## B0FTY2 (NudC-like protein) in Homo sapiens

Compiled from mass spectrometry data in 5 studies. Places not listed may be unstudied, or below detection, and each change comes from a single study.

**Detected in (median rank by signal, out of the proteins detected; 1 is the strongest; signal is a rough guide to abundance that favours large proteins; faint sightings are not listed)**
AML cells | rank 2500 of 5700 (1 study)
coronary artery smooth muscle cells | rank 2100 of 3700 (2 studies, 1900 to 2300)
THP-1 cells | rank 3300 of 4800 (1 study)
breast | rank 4800 of 7300 (1 study)